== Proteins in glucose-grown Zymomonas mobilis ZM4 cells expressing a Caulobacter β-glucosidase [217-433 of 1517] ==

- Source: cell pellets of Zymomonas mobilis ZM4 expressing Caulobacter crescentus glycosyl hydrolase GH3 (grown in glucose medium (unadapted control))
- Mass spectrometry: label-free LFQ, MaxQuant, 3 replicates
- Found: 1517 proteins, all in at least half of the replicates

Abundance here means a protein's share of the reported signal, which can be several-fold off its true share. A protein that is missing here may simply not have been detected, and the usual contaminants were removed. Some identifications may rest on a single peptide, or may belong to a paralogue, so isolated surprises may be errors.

217. ZMO1405 Response regulator receiver protein — 1000 ppm
218. ZMO1222 3-oxoacyl-[acyl-carrier-protein] reductase — 1000 ppm
219. ZMO1355 ABC transporter related protein — 1000 ppm
220. cysI Sulfite reductase [NADPH] hemoprotein beta-component — 990 ppm
221. ZMO0202 Methyl-accepting chemotaxis sensory transducer — 980 ppm
222. ZMO1300 Uncharacterized protein — 980 ppm
223. pdhA Pyruvate dehydrogenase E1 component subunit alpha — 960 ppm
224. ZMO1955 malate dehydrogenase (oxaloacetate-decarboxylating) — 960 ppm
225. ZMO0692 — 950 ppm
226. ZMO1963 Citrate synthase — 950 ppm
227. ZMO0256 — 940 ppm
228. greA Transcription elongation factor GreA — 940 ppm
229. ZMO1767 UTP--glucose-1-phosphate uridylyltransferase — 940 ppm
230. ispH 4-hydroxy-3-methylbut-2-enyl diphosphate reductase — 940 ppm
231. proA Gamma-glutamyl phosphate reductase — 930 ppm
232. ZMO0453 — 930 ppm
233. ZMO1552 — 920 ppm
234. ZMO1507 — 910 ppm
235. purQ Phosphoribosylformylglycinamidine synthase subunit PurQ — 900 ppm
236. efp Elongation factor P — 900 ppm
237. argB Acetylglutamate kinase — 900 ppm
238. rpmI Large ribosomal subunit protein bL35 — 890 ppm
239. pheS Phenylalanine--tRNA ligase alpha subunit — 890 ppm
240. dapA 4-hydroxy-tetrahydrodipicolinate synthase — 890 ppm
241. rpsT Small ribosomal subunit protein bS20 — 880 ppm
242. ZMO1659 — 880 ppm
243. ZMO1148 — 880 ppm
244. ZMO0220 Ferredoxin — 860 ppm
245. ZMO1544 Cobaltochelatase subunit CobS — 860 ppm
246. ZMO1866 Beta-lactamase domain protein — 850 ppm
247. ZMO1421 — 850 ppm
248. ZMO1899 — 850 ppm
249. hisG ATP phosphoribosyltransferase — 850 ppm
250. ZMO0144 L-aspartate oxidase — 840 ppm
251. ZMO1410 Bacterioferritin — 840 ppm
252. ZMO0693 OsmC family protein — 840 ppm
253. ZMO0855 Polyprenyl synthetase — 840 ppm
254. ZMO0753 Glutaredoxin — 830 ppm
255. ZMO1925 Peptidase U32 — 830 ppm
256. trpA Tryptophan synthase alpha chain — 830 ppm
257. argJ Arginine biosynthesis bifunctional protein ArgJ — 820 ppm
258. ZMO0669 — 820 ppm
259. gltX1 Glutamate--tRNA ligase 1 — 820 ppm
260. ZMO0773 Peptidyl-prolyl cis-trans isomerase — 820 ppm
261. ZMO1488 — 810 ppm
262. ZMO1480 Electron transfer flavoprotein subunit beta — 810 ppm
263. ZMO0251 Endoribonuclease L-PSP — 810 ppm
264. folD Bifunctional protein FolD — 810 ppm
265. rpsN Small ribosomal subunit protein uS14 — 810 ppm
266. ZMO0234 Probable periplasmic serine endoprotease DegP-like — 810 ppm
267. carA Carbamoyl phosphate synthase small chain — 810 ppm
268. ZMO0483 Homoserine dehydrogenase — 810 ppm
269. ZMO0242 H+transporting two-sector ATPase delta/epsilon subunit — 800 ppm
270. serS Serine--tRNA ligase — 800 ppm
271. cysS Cysteine--tRNA ligase — 790 ppm
272. ZMO0994 Late embryogenesis abundant protein — 790 ppm
273. ZMO1025 Anaerobic ribonucleoside-triphosphate reductase — 790 ppm
274. ZMO1716 Biopolymer transport protein ExbB — 790 ppm
275. topA DNA topoisomerase 1 — 780 ppm
276. ZMO1690 Chaperone DnaJ domain protein — 780 ppm
277. murB UDP-N-acetylenolpyruvoylglucosamine reductase — 780 ppm
278. pdhC Dihydrolipoyllysine-residue acetyltransferase component of pyruvate dehydrogenase complex — 780 ppm
279. glmS Glutamine--fructose-6-phosphate aminotransferase [isomerizing] — 780 ppm
280. ZMO1139 Acetolactate synthase — 780 ppm
281. ZMO0847 Carbohydrate-selective porin OprB — 780 ppm
282. ZMO1409 Inositol monophosphatase — 770 ppm
283. thiG Thiazole synthase — 770 ppm
284. ZMO1652 2-nitropropane dioxygenase NPD — 760 ppm
285. ZMO1871 — 760 ppm
286. ZMO0332 — 760 ppm
287. ZMO1198 5-aminolevulinate synthase — 750 ppm
288. ZMO0587 Orotidine 5'-phosphate decarboxylase — 750 ppm
289. ZMO0278 3'-5' exonuclease — 750 ppm
290. ZMO0844 Sporulation domain protein — 750 ppm
291. ZMO1934 N-6 DNA methylase — 750 ppm
292. infA Translation initiation factor IF-1 — 750 ppm
293. ZMO0405 ATP-dependent Clp protease, ATP-binding subunit clpA — 740 ppm
294. ZMO0857 Cytoplasmic protein — 740 ppm
295. ZMO0153 Probable transcriptional regulatory protein ZMO0153 — 740 ppm
296. ZMO1442 Glucosamine inositolphosphorylceramide transferase 1 N-terminal domain-containing protein — 730 ppm
297. ZMO0120 Dihydroorotate dehydrogenase — 730 ppm
298. pdxJ Pyridoxine 5'-phosphate synthase — 720 ppm
299. murA UDP-N-acetylglucosamine 1-carboxyvinyltransferase — 710 ppm
300. ZMO0567 — 710 ppm
301. ZMO1180 — 700 ppm
302. dxs2 1-deoxy-D-xylulose-5-phosphate synthase 2 — 690 ppm
303. ZMO0468 — 690 ppm
304. ZMO1479 Electron transfer flavoprotein subunit alpha — 690 ppm
305. infC Translation initiation factor IF-3 — 680 ppm
306. pyrH Uridylate kinase — 680 ppm
307. lepA Elongation factor 4 — 680 ppm
308. lysA Diaminopimelate decarboxylase — 670 ppm
309. ZMO1498 Histidine triad (HIT) protein — 670 ppm
310. ZMO0781 Transcriptional regulator, LysR family — 660 ppm
311. ZMO1707 — 660 ppm
312. ZMO0327 Sulfurtransferase — 660 ppm
313. glf Glucose facilitated diffusion protein — 660 ppm
314. lpd Dihydrolipoyl dehydrogenase — 660 ppm
315. ZMO0485 Acyl-CoA dehydrogenase domain protein — 660 ppm
316. rpoZ DNA-directed RNA polymerase subunit omega — 650 ppm
317. hisA 1-(5-phosphoribosyl)-5-[(5-phosphoribosylamino)methylideneamino] imidazole-4-carboxamide isomerase — 650 ppm
318. ZMO0004 — 650 ppm
319. ZMO0905 Periplasmic glucan biosynthesis protein MdoG — 650 ppm
320. dapB 4-hydroxy-tetrahydrodipicolinate reductase — 650 ppm
321. ZMO0355 — 650 ppm
322. ZMO0169 Short-chain dehydrogenase/reductase SDR — 640 ppm
323. ZMO1754 Aldehyde Dehydrogenase — 640 ppm
324. ZMO0804 — 640 ppm
325. ZMO1412 Transcriptional regulator, MucR family — 640 ppm
326. ZMO0572 ABC transporter, conserved site — 630 ppm
327. ZMOp32x024 — 630 ppm
328. leuD 3-isopropylmalate dehydratase small subunit — 620 ppm
329. ZMO0344 Peptidase U62 modulator of DNA gyrase — 620 ppm
330. purD Phosphoribosylamine--glycine ligase — 620 ppm
331. uvrA UvrABC system protein A — 620 ppm
332. ZMO0142 Pyridoxal phosphate homeostasis protein — 610 ppm
333. ZMO0971 Adenine deaminase — 610 ppm
334. mutS DNA mismatch repair protein MutS — 610 ppm
335. ZMO0792 Dihydroorotase — 610 ppm
336. ZMO0712 — 610 ppm
337. hpnC Hydroxysqualene synthase — 600 ppm
338. ispDF Bifunctional enzyme IspD/IspF — 600 ppm
339. ZMO1369 Agmatine deiminase — 590 ppm
340. ZMO0918 Catalase — 590 ppm
341. ZMO0945 Aldose 1-epimerase — 580 ppm
342. ZMO0407 GcrA cell cycle regulator — 580 ppm
343. ZMO1422 Peptidase M16 domain protein — 580 ppm
344. ZMO1135 Peptidase U62 modulator of DNA gyrase — 580 ppm
345. surE 5'-nucleotidase SurE — 580 ppm
346. murG UDP-N-acetylglucosamine--N-acetylmuramyl-(pentapeptide) pyrophosphoryl-undecaprenol N-acetylglucosamine transferase — 580 ppm
347. accA Acetyl-coenzyme A carboxylase carboxyl transferase subunit alpha — 570 ppm
348. atpH ATP synthase subunit delta — 570 ppm
349. ZMO1511 DUF4167 domain-containing protein — 570 ppm
350. glyQ Glycine--tRNA ligase alpha subunit — 570 ppm
351. ZMO0257 Two component transcriptional regulator, winged helix family — 570 ppm
352. ZMO0544 Isocitrate dehydrogenase [NADP] — 570 ppm
353. ZMO1753 ferredoxin--NADP(+) reductase — 560 ppm
354. ddl D-alanine--D-alanine ligase — 560 ppm
355. ZMO0347 — 560 ppm
356. ZMO0694 YfdX protein — 550 ppm
357. thrB Homoserine kinase — 550 ppm
358. ZMO0756 TPR repeat-containing protein — 550 ppm
359. ZMO0179 fructose-bisphosphate aldolase — 550 ppm
360. ZMO0427 Cysteine desulfurase — 540 ppm
361. ZMO0198 — 540 ppm
362. rplU Large ribosomal subunit protein bL21 — 540 ppm
363. ZMO1124 Two component, sigma54 specific, transcriptional regulator, Fis family — 540 ppm
364. ZMO1133 Carbonic anhydrase — 530 ppm
365. ZMO1223 Malonyl CoA-acyl carrier protein transacylase — 530 ppm
366. ZMO0232 RNA methyltransferase, TrmH family, group 3 — 530 ppm
367. murD UDP-N-acetylmuramoylalanine--D-glutamate ligase — 530 ppm
368. mnmA tRNA-specific 2-thiouridylase MnmA — 530 ppm
369. ZMO0090 Short-chain dehydrogenase/reductase SDR — 530 ppm
370. ZMO0740 CsbD family protein — 530 ppm
371. ZMO0908 Lipopolysaccharide biosynthesis protein — 530 ppm
372. proB Glutamate 5-kinase — 520 ppm
373. rpmD Large ribosomal subunit protein uL30 — 520 ppm
374. ZMO0425 FeS assembly ATPase SufC — 510 ppm
375. ZMO1689 Dihydroorotase, multifunctional complex type — 510 ppm
376. murC UDP-N-acetylmuramate--L-alanine ligase — 510 ppm
377. murE UDP-N-acetylmuramoyl-L-alanyl-D-glutamate--2,6-diaminopimelate ligase — 510 ppm
378. ZMO1200 Sugar-phosphate isomerase, RpiB/LacA/LacB family — 510 ppm
379. ZMO1116 Glutamate synthase, small subunit — 500 ppm
380. ZMO1348 — 500 ppm
381. recA Protein RecA — 500 ppm
382. ZMO1780 Antibiotic biosynthesis monooxygenase — 500 ppm
383. ZMO0318 Short-chain dehydrogenase/reductase SDR — 500 ppm
384. ZMO0348 — 500 ppm
385. prfA Peptide chain release factor 1 — 500 ppm
386. ZMO1764 ErfK/YbiS/YcfS/YnhG family protein — 490 ppm
387. ZMO0022 Cysteine-rich domain-containing protein — 490 ppm
388. ZMO1214 DEAD-box ATP-dependent RNA helicase RhpA — 490 ppm
389. ZMO0748 Cysteine synthase — 490 ppm
390. ZMO0896 PAS domain-containing protein — 480 ppm
391. ZMO0410 Hsp33 protein — 480 ppm
392. ZMO1518 Inositol monophosphatase — 480 ppm
393. ZMO1684 phosphoserine transaminase — 480 ppm
394. ZMO0475 Riboflavin synthase — 480 ppm
395. ZMO0911 Polysaccharide export protein — 470 ppm
396. ZMO0582 tetrahydrofolate synthase — 470 ppm
397. ZMO0987 — 470 ppm
398. ZMO0443 Ribonucleoside-diphosphate reductase subunit beta — 470 ppm
399. ZMO1993 Alcohol dehydrogenase GroES domain protein — 460 ppm
400. cysD Sulfate adenylyltransferase subunit 2 — 460 ppm
401. ZMO1184 Electron transfer flavoprotein-ubiquinone oxidoreductase — 460 ppm
402. ZMO1646 — 460 ppm
403. ZMO1034 Calcium-binding EF-hand-containing protein — 460 ppm
404. ZMO0075 PhoH-like protein — 460 ppm
405. ZMO1323 histidine kinase — 460 ppm
406. ZMO1140 Acetolactate synthase small subunit — 460 ppm
407. rppH RNA pyrophosphohydrolase — 460 ppm
408. ZMO1142 Thioredoxin reductase — 460 ppm
409. ZMO0806 Leucyl aminopeptidase — 450 ppm
410. ZMO1411 — 450 ppm
411. ZMO0734 — 450 ppm
412. ZMO1685 D-3-phosphoglycerate dehydrogenase — 450 ppm
413. ZMO1927 Signal peptide peptidase SppA, 67K type — 440 ppm
414. ZMO1147 Outer membrane chaperone Skp (OmpH) — 440 ppm
415. tyrS Tyrosine--tRNA ligase — 440 ppm
416. ZMO0635 Flagellar motor switch protein FliG — 440 ppm
417. ZMO0441 ATP12 ATPase — 440 ppm
418. ZMO0819 UDP-glucose 6-dehydrogenase — 430 ppm
419. ZMO0020 LUD domain-containing protein — 430 ppm
420. obg GTPase Obg — 430 ppm
421. ZMO1089 serine-type D-Ala-D-Ala carboxypeptidase — 430 ppm
422. ZMO1430 Efflux transporter, RND family, MFP subunit — 430 ppm
423. ZMO0125 Cys-tRNA(Pro)/Cys-tRNA(Cys) deacylase — 430 ppm
424. ZMO1705 Thioredoxin domain protein — 430 ppm
425. ZMO0656 Phosphoribosyltransferase — 430 ppm
426. ZMO1542 Single-stranded DNA-binding protein — 430 ppm
427. ZMO1303 — 420 ppm
428. ZMO1740 Glutathione peroxidase — 420 ppm
429. ZMO1299 Capsular polysaccharide biosynthesis protein — 420 ppm
430. acpP Acyl carrier protein — 420 ppm
431. rpsO Small ribosomal subunit protein uS15 — 420 ppm
432. pdxA 4-hydroxythreonine-4-phosphate dehydrogenase — 420 ppm
433. ZMO1136 Cytochrome-c peroxidase — 410 ppm